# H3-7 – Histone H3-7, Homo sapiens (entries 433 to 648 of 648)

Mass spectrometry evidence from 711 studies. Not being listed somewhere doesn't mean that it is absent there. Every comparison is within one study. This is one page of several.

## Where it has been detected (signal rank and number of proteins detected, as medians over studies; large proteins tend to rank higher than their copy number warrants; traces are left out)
  white matter  #4700 of 6900 (1 study)

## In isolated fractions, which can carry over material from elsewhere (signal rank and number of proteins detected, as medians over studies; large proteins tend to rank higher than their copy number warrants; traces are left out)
  RPE1 cells, DNA-protein cross-links  #2 of 2200 (1 study)
  BLaER1 cells, chromatin  #3 of 4800 (1 study)
  SH-SY5Y cells, extracellular neuromelanin-like granules  #2 of 1900 (1 study)
  Jurkat cells, extracellular vesicles  #4 of 3600 (1 study)
  HEK293F cells, nucleus  #10 of 5100 (1 study)
  KBM-7 cells, chromatin  #9 of 3200 (1 study)
  SU-DHL-5 cells, chromatin  #10 of 3400 (1 study)
  glioblastoma cells, mitochondria-associated membranes  #20 of 7500 (1 study)
  U2OS cells, chromatin  #14 of 3600 (2 studies, 5 to 24)
  RL95-2 cells, extracellular vesicles  #10 of 1400 (1 study)
  MDA-MB-231 cells, nucleus  #18 of 4600 (1 study)
  HCT116 cells, extracellular vesicles  #7 of 630 (1 study)
  NCCIT cells, membranes  #21 of 3400 (1 study)
  U2OS cells, nucleus  #20 of 3100 (1 study)
  AGS cells, extracellular vesicles (Homo sapiens with Helicobacter pylori)  #15 of 1600 (1 study)
  foreskin fibroblasts, nucleus  #26 of 4500 (1 study)
  iPSC-derived cardiac fibroblast matrix, decellularized extracellular matrix  #37 of 5700 (1 study)
  AGS cells, extracellular vesicles  #21 of 1400 (1 study)
  AMO-1 cells, cell surface  #36 of 3400 (1 study)
  liver, RIPA-insoluble fraction  #33 of 1600 (1 study)
  HEK293 cells, Sarkosyl-soluble fraction  #50 of 3300 (1 study)
  substantia nigra, neuromelanin granules  #37 of 1800 (1 study)
  kidney organoids, extracellular matrix  #54 of 3500 (1 study)
  HAP1 cells, mitochondria  #49 of 2700 (1 study)
  cerebral cortex, microvessels  #76 of 6100 (1 study)
  coronary artery endothelial cells, nucleus  #36 of 1200 (1 study)
  retina, extracellular vesicles  #46 of 1300 (1 study)
  breast adipose tissue, extracellular vesicles  #63 of 2300 (1 study)
  THP-1 macrophages, culture medium  #44 of 1100 (2 studies, 25 to 63)
  brain white matter, myelin  #100 of 4600 (1 study)
  CD8+ T cells, extracellular vesicles  #39 of 580 (1 study)
  MM.1S cells, cell surface  #92 of 2900 (1 study)
  keratinocytes, culture medium  #58 of 1200 (1 study)
  HCT116 cells, nucleus  #100 of 3100 (2 studies, 45 to 150)
  AC16 cells, extracellular vesicles  #96 of 2000 (1 study)
  BxPC-3 cells, extracellular vesicles  #130 of 3600 (2 studies, 49 to 210)
  bronchial epithelial cells, mucus  #140 of 4000 (1 study)
  lung, extracellular vesicles  #97 of 1800 (1 study)
  BxPC-3 cells, extracellular vesicles (Homo sapiens with Rattus norvegicus)  #73 of 960 (1 study)
  brain microvascular endothelial cells, extracellular vesicles (Homo sapiens with Escherichia coli)  #93 of 1200 (1 study)
  natural killer cells, extracellular vesicles  #86 of 700 (1 study)
  nasal epithelial cells, mucus  #210 of 4000 (1 study)
  spinal microtissues, culture medium  #100 of 830 (1 study)
  naive pluripotent stem cells, chromatin  #280 of 5600 (1 study)
  MDA-MB-231 cells, cytosol  #320 of 4200 (1 study)
  fetal cortex cerebroids, cellular CHAPS-soluble fraction  #270 of 2700 (1 study)
  vascular smooth muscle cells, extracellular vesicles  #330 of 3900 (1 study)
  saliva, extracellular vesicles  #160 of 900 (2 studies, 32 to 300)
  regulatory T cells, extracellular vesicles  #170 of 840 (1 study)
  rhabdomyosarcoma cells, membranes  #400 of 4500 (1 study)
  brain microvascular endothelial cells, extracellular vesicles  #240 of 1500 (1 study)
  fetal cortex cerebroids, soluble ECM fraction  #330 of 2800 (1 study)
  appendix, lysosome-enriched fraction  #290 of 2100 (1 study)
  K562 cells, mitochondria soluble fraction  #300 of 2200 (1 study)
  A549 cells, late endosomes (Homo sapiens with Influenza A virus)  #540 of 7200 (1 study)
  myoblasts, membranes  #380 of 3000 (1 study)
  iPSC-derived astrocytes, extracellular vesicles (Homo sapiens with JC polyomavirus)  #420 of 3600 (1 study)
  HUVEC, extracellular vesicles (Homo sapiens with Zika virus)  #180 of 660 (1 study)
  HaCaT cells, culture medium  #260 of 1300 (1 study)
  HCC4006 cells, culture medium  #230 of 850 (1 study)
  MRC-5 cells, membranes  #420 of 2800 (1 study)
  3D bone model, culture medium  #380 of 2300 (1 study)
  HCT116 cells, mitochondria  #470 of 2700 (1 study)
  PANC-1 cells, culture medium  #480 of 2800 (1 study)
  OMM2.5 cells, extracellular vesicles  #360 of 1600 (1 study)
  iPSC-derived astrocytes, extracellular vesicles  #550 of 3600 (1 study)
  HEK293T cells, mitochondria  #530 of 2700 (1 study)
  ascites, extracellular vesicles  #400 of 1500 (1 study)
  C91/PL cells, virions (Homo sapiens with Human T-lymphotropic virus 1)  #480 of 2100 (1 study)
  A549 cells, early endosomes (Homo sapiens with Influenza A virus)  #950 of 7400 (1 study)
  HCT116 cells, membranes  #740 of 3800 (1 study)
  HEK293T cells, extracellular vesicles  #750 of 3100 (2 studies, 390 to 1100)
  retina, lysis buffer extract  #920 of 4400 (1 study)
  kidney organoids, cellular fraction  #880 of 4100 (1 study)
  SW480 cells, culture medium  #1500 of 5100 (1 study)
  engineered vascular tissue, ECM-enriched extract (guanidine)  #2200 of 7800 (1 study)

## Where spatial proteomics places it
  nucleus  iNeurons, HCT116 cells
  chromatin  U2OS cells
  mitochondrion (UniProt gives nucleus and chromosome)  HEK293 cells

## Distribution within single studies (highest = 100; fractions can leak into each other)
  cortical neurons 100, neural progenitor cells 67, induced pluripotent stem cells 25
  Kupffer cells 100, hepatocytes 60, hepatic stellate cells 21, liver sinusoidal endothelial cells 15
  RS4;11 cells 100, HL-60 cells 100, Kasumi-1 cells 93, PL-21 cells 87, down to MM6 cells 25
  COG-LL-355h cells 100, 380 cells 95, COG-LL-394h cells 91, TMD5 cells 84, down to MOLT-13 cells 32
  induced pluripotent stem cells 100, iPSC-derived endothelial cells 14, HUVEC 13
  SNU-387 cells 100, Huh7 cells 71, HepG2 cells 69, HLF cells 61, down to SNU-182 cells 14
  SNU-387 cells 100, Huh7 cells 71, PH5CH-LTm cells 70, HepG2 cells 69, down to SNU-182 cells 14
  NCI-H1437 cells culture medium 100, NCI-H1975 cells culture medium 67
  NBL-S cells 100, SH-SY5Y cells 87, NLF cells 20
  astrocytes membranes 100, GIN8 cells membranes 18, GIN31 cells membranes 14, GIN28 cells membranes 13
  IGROV1 cells 100, OVSAHO cells 84, A2780 cells 82, ES-2 cells 75, down to JHOC-5 cells 43
  gastric tumor tissue immune cells 100, gastric tumor stroma 33, gastric tumor tissue 11
  MCF10A cells 100, BT-549 cells 43, MDA-MB-231 cells 39
  fractions of MDA-MB-231 cells: small extracellular vesicles 100, large extracellular vesicles 46, blebbisomes 8, motile vesicles 4

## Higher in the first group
  PeS-9 (4 µM, 48 h) vs DMSO vehicle [human 22Rv1 prostate cancer cells]: 1.5× (n=3)
  ITM2B knockdown vs control [migrasomes purified from human 786-O renal carcinoma cells]: 1.9× (n=3)
  riboflavin-deficient vs 1 µM riboflavin medium, 96 h [human A375 melanoma cells]: 1.6× (n=5)
  riboflavin-deficient vs 1 µM riboflavin medium, 144 h [human A375 melanoma cells]: 2.2× (n=5)
  7 days storage vs immediate processing, citrate tube [large extracellular vesicles isolated from blood plasma of healthy adults]: quantified only in Citrate 7 d (n=3)
  3D culture vs 2D culture [human C3A hepatocellular carcinoma cells]: 1.6× (n=3)
  cortical organoids (IDMA medium) vs undifferentiated iPSCs [10-week cortical organoids differentiated from human induced pluripotent stem cells vs human induced pluripotent stem cells (UCLiOO017-A-1 line)]: 2.3× (n=3)
  cortical organoids (BrainPhys medium) vs undifferentiated iPSCs [10-week cortical organoids differentiated from human induced pluripotent stem cells vs human induced pluripotent stem cells (UCLiOO017-A-1 line)]: 3.2× (n=3)
  everolimus vs DMSO [CT5-3hTERT cancer-associated fibroblast spheroids]: 1.9× (n=3)
  Torin vs DMSO [cultured human cells (FamC set)]: 1.4× (n=4)
  embryoid body differentiation vs undifferentiated stem cells [embryoid bodies differentiated from human H9 embryonic stem cells vs human H9 embryonic stem cells]: 1.9× (n=3)
  embryoid body differentiation vs undifferentiated stem cells [embryoid bodies differentiated from human HS980 embryonic stem cells vs human HS980 embryonic stem cells]: 2.5× (n=3)
  polychromatophilic stage vs late basophilic stage [FACS-sorted erythroid cells from in vitro differentiation of human CD34+ hematopoietic stem and progenitor cells]: 1.6× (n=4)
  orthochromatic stage vs polychromatophilic stage [FACS-sorted erythroid cells from in vitro differentiation of human CD34+ hematopoietic stem and progenitor cells]: 1.7× (n=4)
  YRDC knockdown vs control knockdown, both in high threonine medium [human GSC456 glioblastoma stem cells]: 1.7× (n=4)
  CSC-enriched spheroids in serum-free 3D culture vs adherent parental cells in serum-containing medium [human HCT116 colorectal cancer cells]: 3.2× (n=3)
  formalin fixation vs fresh-frozen, 120 min heat incubation [human HEK293 cells]: 3.8× (n=4)
  BI03058451 (1 µM, 24 h) vs DMSO [human HEK293 cells]: 1.4× (n=3)
  cycloheximide (100 µg/ml, 24 h) vs DMSO [human HEK293 cells]: 1.3× (n=3)
  MG132 vs DMSO in cysteine-free medium [human HEK293T cells]: 1.8× (n=4)
  day 7 vs day 0 of differentiation [human imBMEP-A immortalized bone marrow erythroid progenitor cells]: 3.3× (n=8)
  Ngn2-induced neurons (18 days) vs hiPSCs [human hiPSC-derived Ngn2-induced neurons vs human hiPSCs]: 2.5× (n=2)
  JC polyomavirus infection (day 28) vs mock infection [small extracellular vesicles from the supernatant of human iPSC-derived astrocytes]: 2.6× (n=4)
  day 60 vs day 5 of maturation, wild type [human iPSC-derived cardiomyocytes]: 3× (n=3)
  day 3 vs day 0 of doxycycline-induced NGN3 differentiation [human NGN3-inducible iPSC-derived neurons (NGN3m line) differentiated in culture]: 2.6× (n=3)
  day 5 vs day 0 of doxycycline-induced NGN3 differentiation [human NGN3-inducible iPSC-derived neurons (NGN3m line) differentiated in culture]: 5.3× (n=3)
  day 5 vs day 3 of doxycycline-induced NGN3 differentiation [human NGN3-inducible iPSC-derived neurons (NGN3m line) differentiated in culture]: 1.8× (n=3)
  PMA vs untreated, in SNORD98-inactivated cells [human K562 cells with SNORD98 gene inactivated]: 1.5× (n=4)
  tamoxifen-resistant (TAMR) vs parental, both serum-starved and unstimulated [human MCF7 breast cancer cells]: 1.6× (n=3)
  wild-type CXCR4 overexpression vs control [human MDA-MB-231 breast cancer cells]: 1.8× (n=3)
  wild-type FLI1 overexpression vs empty vector [human MEG-01 megakaryoblastic cells]: 1.5× (n=4)
  100 nM crenolanib vs DMSO control [human MOLM-14 acute myeloid leukemia cells]: 1.4× (n=3)
  crenolanib plus HPI-1 combination vs DMSO control [human MOLM-14 acute myeloid leukemia cells]: 1.3× (n=3)
  IFN-γ (48 h) vs no IFN-γ, both with negative control siRNA [human NCI-H1944 lung adenocarcinoma cells]: 1.4× (n=3)
  neural progenitor cells vs pluripotent stem cells [neural progenitor cells differentiated from human induced pluripotent stem cells vs human induced pluripotent stem cells]: 2.1× (n=6)
  PAR2 agonist AC 264613 (100 µM, 3 h) vs untreated [neutrophil extracellular traps released by human blood neutrophils]: 5.5× (n=3)
  pancreatoblastoma vs normal [formalin-fixed paraffin-embedded pancreas tissue from people]: 1.6× (n=9)
  sotorasib (3 days) vs DMSO [human pancreatic ductal adenocarcinoma cells]: 1.9× (n=3)
  KSFM vs MEM culture medium in RWPE-1 cells [human RWPE-1 benign prostate epithelial cells]: 1.6× (n=3)
  10 µM TBBPA vs DMSO (8 days) [in vitro differentiated human SGBS adipocytes]: 6.1× (n=4)
  10-fold excess cysteine vs complete medium (24 h) [human SKBR3 cells]: 1.5× (n=3)
  SW620 vs SW480 cells [human SW620 colorectal adenocarcinoma cells vs human SW480 colorectal adenocarcinoma cells]: 1.8× (n=3)
  semantic dementia vs non-demented controls [laser-microdissected grey matter of temporal cortex from human post-mortem brain]: 1.7× (n=22)
  DON vs untreated [human U1 promonocytic cells latently infected with HIV-1]: 2.6× (n=3)
  DON plus prostratin vs untreated [human U1 promonocytic cells latently infected with HIV-1]: 2.4× (n=3)
  H2O2 (60 min) vs untreated [chromatin fraction of human U2OS cells]: 3.8× (n=4)
  DON vs untreated [human U937 promonocytic cells]: 2.6× (n=3)
  DON plus prostratin vs untreated [human U937 promonocytic cells]: 2.1× (n=3)

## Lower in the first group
  22Rv1 prostate cancer cells vs benign RWPE-1 cells, both in MEM [human 22Rv1 prostate cancer cells vs human RWPE-1 benign prostate epithelial cells]: 5.2× (n=3)
  triple-negative breast tumor vs matched adjacent non-tumor tissue [surgically resected breast tissue from patients with triple-negative breast cancer]: 1.9× (n=9)
  BT-549 triple-negative breast cancer cells vs non-tumorigenic MCF-10A cells [human BT-549 breast cancer cells vs human MCF-10A breast epithelial cells]: 2.2× (n=9)
  schizophrenia patient-derived vs healthy control-derived [cerebral organoids (35-40 days in vitro) differentiated from human induced pluripotent stem cells]: 1.3× (n=8)
  STM METTL3 inhibitor vs DMSO [cultured human cells]: 1.4× (n=4)
  toxic epidermal necrolysis vs healthy skin [pan-cytokeratin-positive keratinocytes laser-microdissected from FFPE skin biopsies of people]: 1.9× (n=5)
  HSV-1 infection 36 h vs 0 h [human gingival fibroblasts cultured in vitro]: 1.6× (n=3)
  HSV-1 infection 72 h vs 0 h [human gingival fibroblasts cultured in vitro]: 1.7× (n=3)
  V8 protease (24 h) vs vehicle control [culture medium of human HaCaT keratinocytes]: 4.6× (n=5)
  gefitinib-resistant HCC827/GR vs parental HCC827 [human HCC827 lung adenocarcinoma cells]: 2× (n=3)
  ATPAF1, ATPAF2 and FMC1 triple knockout vs wild type [mitoplasts from human HEK293 cells]: 1.9× (n=2)
  ionizing radiation-induced senescence vs proliferating cells [human hTERT RPE-1 retinal pigment epithelial cells]: 4.1× (n=4)
  SARS-CoV infection (24 h) vs mock [human Huh7 hepatoma cells]: 1.7× (n=3)
  replicative senescent vs proliferative, both ATP-supplemented [NP-40-insoluble fraction of human IMR90 lung fibroblasts]: 1.8× (n=4)
  replicative senescence vs proliferative, both treated with 8 uM Bortezomib for 4 h [human IMR90 lung fibroblasts]: 1.6× (n=4)
  lesional vs non-lesional skin of psoriasis patients [laser-microdissected inner epidermis (excluding stratum corneum) of human skin biopsies]: 1.5× (n=8)
  iPSC-derived endothelial cells (day 21) vs undifferentiated iPSCs [human iPSC-derived endothelial cells vs human induced pluripotent stem cells]: 5.8× (n=3)
  erdafitinib-resistant vs parental [human JMSU1 bladder cancer cells]: 2.2× (n=3)
  TGF-β1 (96 h) vs untreated [culture medium of human kidney PDGFRβ+ mesenchymal cells]: 1.7× (n=3)
  LNCaP prostate cancer cells vs benign RWPE-1 cells, both in MEM [human LNCaP prostate cancer cells vs human RWPE-1 benign prostate epithelial cells]: 6.6× (n=3)
  M1 macrophages vs monocytes [monocyte-derived myeloid cells from healthy human blood donors vs monocytes from healthy human blood donors]: 2.2× (n=3)
  M2 macrophages vs monocytes [monocyte-derived myeloid cells from healthy human blood donors vs monocytes from healthy human blood donors]: 2.7× (n=3)
  doxycycline-induced expanded PABPN1 (Ala16) vs vehicle [cytosolic fraction of human MB135 myoblasts with inducible PABPN1 Ala16]: 1.7× (n=3)
  palbociclib (7 days) vs DMSO, in serum-containing medium [human MDA-MB-231 breast cancer cells]: 4.9× (n=2)
  palbociclib (7 days) vs DMSO, serum-free medium for the last 24 h [human MDA-MB-231 breast cancer cells]: 3.5× (n=3)
  MDA-MB-231 triple-negative breast cancer cells vs non-tumorigenic MCF-10A cells [human MDA-MB-231 breast cancer cells vs human MCF-10A breast epithelial cells]: 2.4× (n=9)
  ONECUT2 induction with doxycycline vs uninduced [human NCI-H510 small cell lung cancer cells with doxycycline-inducible ONECUT2]: 1.9× (n=4)
  DOT1L inhibitor plus EZH2 inhibitor vs DMSO [human OCI-Ly18 diffuse large B cell lymphoma cells]: 1.5× (n=4)
  PC3 prostate cancer cells vs benign RWPE-1 cells, both in MEM [human PC3 prostate cancer cells vs human RWPE-1 benign prostate epithelial cells]: 3.5× (n=3)
  palbociclib alone (enlarged) vs palbociclib plus Torin1 for 6 days [human RPE1 cells arrested in G1 with palbociclib]: 2.1× (n=3)
  enlarged cells vs contact-inhibited cells, both in palbociclib for 6 days [human RPE1 cells arrested in G1 with palbociclib]: 1.7× (n=3)
  10 µM TBBPA vs DMSO (4 days) [in vitro differentiated human SGBS adipocytes]: 1.8× (n=4)
  10 µM TBBPS vs DMSO (4 days) [in vitro differentiated human SGBS adipocytes]: 2.4× (n=4)
  10 µM TCBPS vs DMSO (4 days) [in vitro differentiated human SGBS adipocytes]: 2.4× (n=4)
  lesional vs normally looking skin of psoriasis patients [skin biopsies of human volunteers and psoriasis patients]: 1.7× (n=5)
  2 days after wounding vs 1 day after wounding [full-thickness skin biopsies from leg wounds of healthy older adults]: 1.5× (n=14)

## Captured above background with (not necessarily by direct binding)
  GFP-ELOF1 pull-down vs GFP alone, untreated [GFP pull-downs from chromatin-enriched fractions of human cells]: 14× (n=4)
  GFP-ELOF1 pull-down vs GFP alone, after UV [GFP pull-downs from chromatin-enriched fractions of human cells]: 14× (n=4)
  mutant GFP-ELOF1 pull-down vs GFP alone, untreated [GFP pull-downs from chromatin-enriched fractions of human cells]: 24× (n=4)
  mutant GFP-ELOF1 pull-down vs GFP alone, after UV [GFP pull-downs from chromatin-enriched fractions of human cells]: 14× (n=4)
  guanidine-extracted ECM-enriched fraction vs tissue lysis buffer soluble fraction [engineered vascular tissues (fibrin-based 3D hydrogels) from primary human aortic smooth muscle cells, deglycosylated]: 21× (n=7)
  EdU-biotin nascent DNA pull-down vs no biotin-azide control [nascent DNA iPOND pull-downs from human HCT116 cells]: 27× (n=3)
  GFP-TRIB2 pull-down vs GFP alone [anti-GFP pull-downs from human HEK293T cells transiently expressing GFP-fusion proteins]: 2.9× (n=3)
  VPS72 antibody IP vs GFP antibody IP [native mononucleosome chromatin immunoprecipitates from human HEK293T cells]: 10× (n=2)
  EVI1 pull-down vs IgG control [anti-EVI1 RIME pull-downs from human HNT34 cells]: 4.2× (n=2)
  EV RNA-tagged pull-down vs control, 5 h co-incubation [RNA-binding protein pull-downs from human Jurkat T cells co-incubated with EVs from RBE cells]: quantified only in EV RNA 5 h (n=3)
  His6-Max pull-down vs His6-GFP control pull-down [His6-tagged bait pull-downs on m-IMAC columns from human MCF-7 cell lysate]: 5.5× (n=3, technical repeats)
  DPPA4 pull-down in wild-type vs DPPA2+4 double-knockout clones [RIME chromatin immunoprecipitations from human NCI-H661 lung cancer cells]: 7.3× (n=4)
  GFP-ALC1 pull-down vs GFP alone [anti-GFP pull-downs from human U2OS (FRT) ALC1-knockout cells expressing GFP-tagged proteins]: 2.9× (n=4)
  RPA70 pull-down vs IgG control [anti-RPA70 immunoprecipitates from FACS-sorted G1-phase human U-2 OS FUCCI cells vs anti-IgG control immunoprecipitates from FACS-sorted G1-phase human U-2 OS FUCCI cells]: 4.7× (n=4)

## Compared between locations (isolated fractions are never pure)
  late vs early endosomes, infected without amphotericin B [Homo sapiens A549 cells]: 2.1× higher (n=3)
  P2 subpopulation vs unfractionated bulk sEVs [Homo sapiens cardiac progenitor cells extracellular vesicles]: 2.1× lower (n=4)
  nucleus vs cytosol, resting cells [Homo sapiens CD4+ T cells]: 25× higher (n=3)
  artery vs adjacent parenchyma, non-demented control [Homo sapiens]: 2.9× higher (n=4)
  isolated cerebral vessels vs bulk cortical tissue [cortical brain tissue of healthy adult humans]: 6.4× higher (n=4)
  heavy EVs vs small EVs [conditioned medium of human DiFi colorectal cancer cells grown in a 3D hollow-fiber bioreactor]: quantified only in Heavy EVs (n=4)
  fibroblastic foci vs IPF alveoli [laser-capture microdissected formalin-fixed lung tissue from humans]: 3.1× lower (n=12)
  tumor cell regions vs cancer-associated fibroblast regions [Homo sapiens]: 2.5× lower (n=3)
  yellow vs red HAVOC partition [FFPE IDH-wild-type glioblastoma tissue sections]: 1.6× lower (n=3)
  nuclear fraction vs cytoplasmic fraction [Homo sapiens HEK293F cells]: 230× higher (n=4)
  microsomes vs cell lysate [human HEK293T cells expressing cleavable epitope-tagged SEC61b]: 2.4× lower (n=3)
  hepatic stellate cells vs hepatocytes [Homo sapiens]: 2.3× lower (n=3)
  HUVECs vs iPSCs [Homo sapiens]: 6.4× lower (n=3)
  neurites vs somata, wild-type ZNF804A [Homo sapiens iPSC-derived cortical neurons]: 3.5× lower (n=5)
  CD44-negative GLAST-negative oligodendrocyte-like cells vs CD44-positive GLAST-positive astrocyte-like cells [sorted cells of the IDH1-mutant astrocytoma-derived line LGG275 after growth factor withdrawal]: 1.9× higher (n=3)
  liver sinusoidal endothelial cells vs hepatocytes [Homo sapiens]: 3.5× lower (n=3)
  MoVes vs small EVs [extracellular vesicles from human MDA-MB-231 breast cancer cells]: 23× lower (n=3)
  monocytes vs CD8+ T cells [Homo sapiens]: 1.8× lower (n=4)
  hSYN1::dTomato+ neurons vs SOX2::EGFP+ progenitors at day 40 [Homo sapiens]: 1.6× higher (n=3)
  small extracellular vesicles vs cell lysate [human SW480 colorectal cancer cells]: 9.9× lower (n=3)
  large extracellular vesicles vs cell lysate [human SW480 colorectal cancer cells]: 9.9× lower (n=3)
  small membrane-bound remnants vs cell lysate [human SW480 colorectal cancer cells]: 4.8× higher (n=3)
  small extracellular vesicles vs cell lysate [human SW620 colorectal cancer cells]: 53× lower (n=3)
  large extracellular vesicles vs cell lysate [human SW620 colorectal cancer cells]: 80× lower (n=3)